**sufB – FeS assembly protein SufB, Mycolicibacterium smegmatis**

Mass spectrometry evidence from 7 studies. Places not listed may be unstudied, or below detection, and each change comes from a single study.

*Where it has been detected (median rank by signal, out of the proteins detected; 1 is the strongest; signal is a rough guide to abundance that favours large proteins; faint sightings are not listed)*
  cultured cells	no. 410 of 3200 (6 studies, 240 to 580)

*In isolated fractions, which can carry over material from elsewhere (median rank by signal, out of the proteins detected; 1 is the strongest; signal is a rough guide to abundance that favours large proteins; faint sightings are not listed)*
  cultured cells, soluble fraction	no. 150 of 1600 (1 study)
  cultured cells, ribosomes	no. 720 of 3100 (1 study)